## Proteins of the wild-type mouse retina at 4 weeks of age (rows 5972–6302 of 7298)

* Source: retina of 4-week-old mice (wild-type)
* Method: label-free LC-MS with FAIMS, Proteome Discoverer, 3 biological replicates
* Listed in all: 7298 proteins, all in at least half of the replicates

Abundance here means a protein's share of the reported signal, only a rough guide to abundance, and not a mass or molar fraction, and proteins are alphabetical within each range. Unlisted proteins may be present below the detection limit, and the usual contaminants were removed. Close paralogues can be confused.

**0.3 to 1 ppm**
Abcb9 (ABC-type oligopeptide transporter ABCB9); Abcc3 (ATP-binding cassette sub-family C member 3); Adam17 (Disintegrin and metalloproteinase domain-containing protein 17); Adhfe1 (Hydroxyacid-oxoacid transhydrogenase, mitochondrial); Adi1 (Acireductone dioxygenase); Ago4 (Protein argonaute-4); Ahr (Aryl hydrocarbon receptor); Alas1 (5-aminolevulinate synthase, non-specific, mitochondrial); Alpl (Alkaline phosphatase, tissue-nonspecific isozyme); Ap1m2 (AP-1 complex subunit mu-2); Apbb2 (Amyloid beta precursor protein binding family B member 2); Aptx (Aprataxin); Arel1 (Apoptosis-resistant E3 ubiquitin protein ligase 1); Arhgef16 (Rho guanine nucleotide exchange factor 16); Arid3a (AT-rich interactive domain-containing protein 3A); Arid4a (AT-rich interactive domain-containing protein 4A); Arl5a (ADP-ribosylation factor-like protein 5A); Asb13 (Ankyrin repeat and SOCS box protein 13); Atf6b (Cyclic AMP-dependent transcription factor ATF-6 beta); Atg101 (Autophagy-related protein 101); Atp13a3 (Polyamine-transporting ATPase 13A3); Atrnl1 (Attractin-like protein 1); Auts2 (Autism susceptibility gene 2 protein homolog); B3galt4 (Beta-1,3-galactosyltransferase 4); B4gat1 (Beta-1,4-glucuronyltransferase 1); Bacc1 (BPTF-associated chromatin complex component 1); Bace1 (Beta-secretase 1).
Bbx (HMG box transcription factor BBX); Bmpr1a (Bone morphogenetic protein receptor type-1A); Btbd9 (BTB/POZ domain-containing protein 9); Btf3l4 (Transcription factor BTF3 homolog 4); Bub1b (Mitotic checkpoint serine/threonine-protein kinase BUB1 beta); C2cd2 (C2 domain-containing protein 2); Camkmt (Calmodulin-lysine N-methyltransferase); Casp8 (Caspase-8); Cavin1 (Caveolae-associated protein 1); Cbll1 (E3 ubiquitin-protein ligase Hakai); Ccdc136 (Coiled-coil domain-containing protein 136); Ccnc (Cyclin-C); Ccnl1 (Cyclin-L1); Ccny (Cyclin-Y); Cd93 (Complement component C1q receptor); Cdc40 (Pre-mRNA-processing factor 17); Cdc42ep1 (Cdc42 effector protein 1); Cdk20 (Cyclin-dependent kinase 20); Celf6 (CUGBP Elav-like family member 6); Celsr3 (Cadherin EGF LAG seven-pass G-type receptor 3); Cep85 (Centrosomal protein of 85 kDa); Chadl (Chondroadherin-like protein); Chd2 (Chromodomain-helicase-DNA-binding protein 2); Chmp1b2 (Charged multivesicular body protein 1B2); Chrna6 (Neuronal acetylcholine receptor subunit alpha-6); Chst2 (Carbohydrate sulfotransferase 2); Cltb (Clathrin light chain B).
Cluap1 (Clusterin-associated protein 1); Cngb3 (Cyclic nucleotide-gated channel beta-3); Cnot6 (CCR4-NOT transcription complex subunit 6); Cnr1 (Cannabinoid receptor 1); Cntnap4 (Contactin-associated protein-like 4); Cobll1 (Cordon-bleu protein-like 1); Commd5 (COMM domain-containing protein 5); Coq8a (Atypical kinase COQ8A, mitochondrial); Cpne4 (Copine-4); Cpne7 (Copine-7); Cpne8 (Copine-8); Crybg3 (Beta/gamma crystallin domain-containing protein 3); Cspg4 (Chondroitin sulfate proteoglycan 4); Csrp2 (Cysteine and glycine-rich protein 2); Dapk1 (Death-associated protein kinase 1); Dcaf17 (DDB1- and CUL4-associated factor 17); Dcbld2 (Discoidin, CUB and LCCL domain-containing protein 2); Dck (Deoxycytidine kinase); Dcp1b (mRNA-decapping enzyme 1B); Dcxr (L-xylulose reductase); Ddx50 (ATP-dependent RNA helicase DDX50); Desi1 (Desumoylating isopeptidase 1); Det1 (DET1 homolog); Dnah12 (Dynein axonemal heavy chain 12); Dnajb5 (DnaJ homolog subfamily B member 5); Dock6 (Dedicator of cytokinesis protein 6); Dolk (Dolichol kinase).
Dph1 (2-(3-amino-3-carboxypropyl)histidine synthase subunit 1); Dph6 (Diphthine--ammonia ligase); Dpp4 (Dipeptidyl peptidase 4); Drd4 (D(4) dopamine receptor); Dscaml1 (Cell adhesion molecule DSCAML1); Dtx3l (E3 ubiquitin-protein ligase DTX3L); Dusp8 (Dual specificity protein phosphatase 8); E4f1 (Transcription factor E4F1); Efnb3 (Ephrin-B3); Eif1ax (Eukaryotic translation initiation factor 1A, X-chromosomal); Eif2ak2 (Interferon-induced, double-stranded RNA-activated protein kinase); Entpd4 (Ectonucleoside triphosphate diphosphohydrolase 4); Epc1 (Enhancer of polycomb homolog 1); Epha3 (Ephrin type-A receptor 3); Ephb3 (Ephrin type-B receptor 3); Ercc1 (DNA excision repair protein ERCC-1); Erlin1 (Erlin-1); Esam (Endothelial cell-selective adhesion molecule); F2 (Prothrombin); Fads3 (Fatty acid desaturase 3); Fam135a (Protein FAM135A); Fam136a (Protein FAM136A); Fam174a (Membrane protein FAM174A); Far1 (Fatty acyl-CoA reductase 1); Fmnl1 (Formin-like protein 1); Foxo1 (Forkhead box protein O1); Foxred1 (FAD-dependent oxidoreductase domain-containing protein 1).
Ftsj3 (pre-rRNA 2'-O-ribose RNA methyltransferase FTSJ3); Fuca2 (Plasma alpha-L-fucosidase); Fyttd1 (UAP56-interacting factor); Fzd7 (Frizzled-7); Gab2 (GRB2-associated-binding protein 2); Ggcx (Vitamin K-dependent gamma-carboxylase); Gnpnat1 (Glucosamine 6-phosphate N-acetyltransferase); Gpn1 (GPN-loop GTPase 1); Gpr162 (Probable G-protein coupled receptor 162); Gramd4 (GRAM domain-containing protein 4); Grid2ip (Delphilin); Grin2b (Glutamate receptor ionotropic, NMDA 2B); Grk6 (G protein-coupled receptor kinase 6); Gtf2a2 (Transcription initiation factor IIA subunit 2); Gxylt1 (Glucoside xylosyltransferase 1); Hexim1 (Protein HEXIM1); Hipk3 (Homeodomain-interacting protein kinase 3); Htra1 (Serine protease HTRA1); Ica1l (Islet cell autoantigen 1-like protein); Ikzf5 (Zinc finger protein Pegasus); Il1rap (Interleukin-1 receptor accessory protein); Ipmk (Inositol polyphosphate multikinase); Irgm1 (Immunity-related GTPase family M protein 1); Iscu (Iron-sulfur cluster assembly enzyme ISCU); Itga1 (Integrin alpha-1); Itga6 (Integrin alpha-6); Kansl1 (KAT8 regulatory NSL complex subunit 1).
Kansl2 (KAT8 regulatory NSL complex subunit 2); Kazn (Kazrin); Kcna4 (Potassium voltage-gated channel subfamily A member 4); Kcnab1 (Voltage-gated potassium channel subunit beta-1); Kcnj6 (G protein-activated inward rectifier potassium channel 2); Kcnj9 (G protein-activated inward rectifier potassium channel 3); Kctd1 (BTB/POZ domain-containing protein KCTD1); Kdm8 (Bifunctional peptidase and arginyl-hydroxylase JMJD5); Kifc3 (Kinesin-like protein KIFC3); Klhdc10 (Kelch domain-containing protein 10); Kmt2e (Inactive histone-lysine N-methyltransferase 2E); Large1 (Xylosyl- and glucuronyltransferase LARGE1); Large2 (Xylosyl- and glucuronyltransferase LARGE2); Limk1 (LIM domain kinase 1); Lin9 (Protein lin-9 homolog); Lrfn1 (Leucine-rich repeat and fibronectin type III domain-containing protein 1); Maf1 (Repressor of RNA polymerase III transcription MAF1 homolog); Manf (Mesencephalic astrocyte-derived neurotrophic factor); Map2k3 (Dual specificity mitogen-activated protein kinase kinase 3); Map3k1 (Mitogen-activated protein kinase kinase kinase 1); Map3k15 (Mitogen-activated protein kinase kinase kinase 15); Mapk7 (Mitogen-activated protein kinase 7); Mapk8ip1 (C-Jun-amino-terminal kinase-interacting protein 1); Mb21d2 (Nucleotidyltransferase MB21D2); Mbtd1 (MBT domain-containing protein 1); Med19 (Mediator of RNA polymerase II transcription subunit 19); Mfrp (Membrane frizzled-related protein).
Mfsd1 (Lysosomal dipeptide transporter MFSD1); Mfsd14a (Hippocampus abundant transcript 1 protein); Mfsd3 (Major facilitator superfamily domain-containing protein 3); Mga (MAX gene-associated protein); Midn (Midnolin); Mkrn2 (E3 ubiquitin-protein ligase makorin-2); Mlc1 (Membrane protein MLC1); Mmaa (Methylmalonic aciduria type A homolog, mitochondrial); Mpg (DNA-3-methyladenine glycosylase); Mpnd (MPN domain-containing protein); Mrpl11 (Large ribosomal subunit protein uL11m); Mrpl44 (Large ribosomal subunit protein mL44); Mrpl47 (Large ribosomal subunit protein uL29m); Mrps12 (Small ribosomal subunit protein uS12m); Mrps14 (Small ribosomal subunit protein uS14m); Mrps25 (Small ribosomal subunit protein mS25); Mrrf (Ribosome-recycling factor, mitochondrial); Mterf2 (Transcription termination factor 2, mitochondrial); Mtfr1l (Mitochondrial fission regulator 1-like); Mthfd2l (Bifunctional methylenetetrahydrofolate dehydrogenase/cyclohydrolase 2, mitochondrial); Naaa (N-acylethanolamine-hydrolyzing acid amidase); Nat8l (N-acetylaspartate synthetase); Nbn (Nibrin); Ncan (Neurocan core protein); Ndor1 (NADPH-dependent diflavin oxidoreductase 1); Nemp1 (Nuclear envelope integral membrane protein 1); Neurl4 (Neuralized-like protein 4).
Ngdn (Neuroguidin); Nhp2 (H/ACA ribonucleoprotein complex subunit 2); Noa1 (Nitric oxide-associated protein 1); Nol11 (Nucleolar protein 11); Nop14 (Nucleolar protein 14); Nprl3 (GATOR1 complex protein NPRL3); Nr1d2 (Nuclear receptor subfamily 1 group D member 2); Nr1h2 (Oxysterols receptor LXR-beta); Nr2c1 (Nuclear receptor subfamily 2 group C member 1); Nsun6 (tRNA (cytosine(72)-C(5))-methyltransferase NSUN6); Nup160 (Nuclear pore complex protein Nup160); Oasl2 (2'-5'-oligoadenylate synthase-like protein 2); Ofd1 (Centriole and centriolar satellite protein OFD1); Orc3 (Origin recognition complex subunit 3); Osmr (Oncostatin-M-specific receptor subunit beta); Otub2 (Ubiquitin thioesterase OTUB2); Otud6b (Deubiquitinase OTUD6B); Ovca2 (Esterase OVCA2); Pacsin3 (Protein kinase C and casein kinase II substrate protein 3); Pan3 (PAN2-PAN3 deadenylation complex subunit Pan3); Parp3 (Protein mono-ADP-ribosyltransferase PARP3); Pax6 (Paired box protein Pax-6); Pcdh19 (Protocadherin-19); Pde10a (cAMP and cAMP-inhibited cGMP 3',5'-cyclic phosphodiesterase 10A); Pde1a (Dual specificity calcium/calmodulin-dependent 3',5'-cyclic nucleotide phosphodiesterase 1A); Peak1 (Inactive tyrosine-protein kinase PEAK1); Pex26 (Peroxisome assembly protein 26).
Pigq (Phosphatidylinositol N-acetylglucosaminyltransferase subunit Q); Pigv (GPI alpha-1,6-mannosyltransferase 2); Plin3 (Perilipin-3); Plod1 (Procollagen-lysine,2-oxoglutarate 5-dioxygenase 1); Plod3 (Multifunctional procollagen lysine hydroxylase and glycosyltransferase LH3); Plpp1 (Phospholipid phosphatase 1); Plxnd1 (Plexin-D1); Pnck (Calcium/calmodulin-dependent protein kinase type 1B); Pop7 (Ribonuclease P protein subunit p20); Ppfibp1 (Liprin-beta-1); Ppm1j (Protein phosphatase 1J); Ppp1r11 (E3 ubiquitin-protein ligase PPP1R11); Prkd2 (Serine/threonine-protein kinase D2); Ptpro (Receptor-type tyrosine-protein phosphatase O); Q3UPC7 (Uncharacterized protein KIAA0825 homolog); Rad9a (Cell cycle checkpoint control protein RAD9A); Rcbtb1 (RCC1 and BTB domain-containing protein 1); Rcor2 (REST corepressor 2); Reck (Reversion-inducing cysteine-rich protein with Kazal motifs); Rel (Proto-oncogene c-Rel); Rfc3 (Replication factor C subunit 3); Rgs20 (Regulator of G-protein signaling 20); Ric3 (Protein RIC-3); Riok2 (Serine/threonine-protein kinase RIO2); Ripor2 (Rho family-interacting cell polarization regulator 2); Rnf185 (E3 ubiquitin-protein ligase RNF185); Rnf216 (E3 ubiquitin-protein ligase RNF216).
Rps21 (Small ribosomal subunit protein eS21); Rragb (Ras-related GTP-binding protein B); Rrh (Visual pigment-like receptor peropsin); Sap30l (Histone deacetylase complex subunit SAP30L); Sash1 (SAM and SH3 domain-containing protein 1); Scn2a (Sodium channel protein type 2 subunit alpha); Scn8a (Sodium channel protein type 8 subunit alpha); Selenof (Selenoprotein F); Serhl (Serine hydrolase-like protein); Serpini1 (Neuroserpin); Sez6 (Seizure protein 6); Sfxn2 (Sideroflexin-2); Sgsm2 (Small G protein signaling modulator 2); Shc3 (SHC-transforming protein 3); Shisa9 (Protein shisa-9); Shtn1 (Shootin-1); Slc18a2 (Synaptic vesicular amine transporter); Slc30a7 (Zinc transporter 7); Slc35f6 (Solute carrier family 35 member F6); Slc6a8 (Sodium- and chloride-dependent creatine transporter 1); Slc7a2 (Cationic amino acid transporter 2); Slit1 (Slit homolog 1 protein); Sltm (SAFB-like transcription modulator); Smad5 (Mothers against decapentaplegic homolog 5); Snap23 (Synaptosomal-associated protein 23); Snca (Alpha-synuclein); Snx10 (Sorting nexin-10).
Soat1 (Sterol O-acyltransferase 1); Sp3 (Transcription factor Sp3); Sppl2b (Signal peptide peptidase-like 2B); Spred1 (Sprouty-related, EVH1 domain-containing protein 1); Sptlc1 (Serine palmitoyltransferase 1); Srd5a3 (Polyprenal reductase); Srfbp1 (Serum response factor-binding protein 1); Stmn1 (Stathmin); Synpo2 (Synaptopodin-2); Syt14 (Synaptotagmin-14); Szt2 (KICSTOR complex protein SZT2); Tasor (Protein TASOR); Tasp1 (Threonine aspartase 1); Tcf20 (Transcription factor 20); Tdp2 (Tyrosyl-DNA phosphodiesterase 2); Tet2 (Methylcytosine dioxygenase TET2); Tmem128 (Transmembrane protein 128); Tmem147 (BOS complex subunit TMEM147); Tmtc2 (Protein O-mannosyl-transferase TMTC2); Tnks (Poly [ADP-ribose] polymerase tankyrase-1); Tor1b (Torsin-1B); Tram1l1 (Translocating chain-associated membrane protein 1-like 1); Tril (TLR4 interactor with leucine rich repeats); Trim41 (E3 ubiquitin-protein ligase TRIM41); Trir (Telomerase RNA component interacting RNase); Trit1 (tRNA dimethylallyltransferase); Trnau1ap (tRNA selenocysteine 1-associated protein 1).
Trpc4ap (Short transient receptor potential channel 4-associated protein); Ttc19 (Tetratricopeptide repeat protein 19, mitochondrial); Ttc4 (Tetratricopeptide repeat protein 4); Ttc9c (Tetratricopeptide repeat protein 9C); Tubg2 (Tubulin gamma-2 chain); Txlng (Gamma-taxilin); Tyk2 (Non-receptor tyrosine-protein kinase TYK2); Uba52 (Ubiquitin-ribosomal protein eL40 fusion protein); Ube2d1 (Ubiquitin-conjugating enzyme E2 D1); Ubl3 (Ubiquitin-like protein 3); Ufsp1 (Ufm1-specific protease 1); Ugdh (UDP-glucose 6-dehydrogenase); Usp2 (Ubiquitin carboxyl-terminal hydrolase 2); Usp20 (Ubiquitin carboxyl-terminal hydrolase 20); Vax2 (Ventral anterior homeobox 2); Vit (Vitrin); Wrap53 (Telomerase Cajal body protein 1); Zbtb1 (Zinc finger and BTB domain-containing protein 1); Zbtb4 (Zinc finger and BTB domain-containing protein 4); Zc3hav1 (Zinc finger CCCH-type antiviral protein 1); Zcchc18 (Zinc finger CCHC domain-containing protein 18); Zdhhc16 (Palmitoyltransferase ZDHHC16); Zdhhc21 (Palmitoyltransferase ZDHHC21); Zfand1 (AN1-type zinc finger protein 1); Zkscan3 (Zinc finger protein with KRAB and SCAN domains 3); Zmat1 (Zinc finger matrin-type protein 1); Znf146 (Zinc finger protein OZF).
Znf22 (Zinc finger protein 22); Znf354b (Zinc finger protein 354B); Znf583 (Zinc finger protein 583); Znf608 (Zinc finger protein 608); Znf667 (Zinc finger protein 667); Znf687 (Zinc finger protein 687); Znf76 (Zinc finger protein 76).